## LOC_Os03g17000 UDP-glucose 4,6-dehydratase, Oryza sativa

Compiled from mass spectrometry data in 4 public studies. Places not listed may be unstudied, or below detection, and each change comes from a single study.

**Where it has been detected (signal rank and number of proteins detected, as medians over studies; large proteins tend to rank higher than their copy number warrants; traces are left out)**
shoot | #1000 of 4300 (1 study)
shoot (Oryza sativa with Rhizoctonia solani) | #1000 of 4300 (1 study)
leaf | #1400 of 4500 (2 studies, 720 to 2000)
leaf (Oryza sativa with Magnaporthe oryzae) | #1000 of 2300 (1 study)
seedling | #1400 of 4200 (1 study)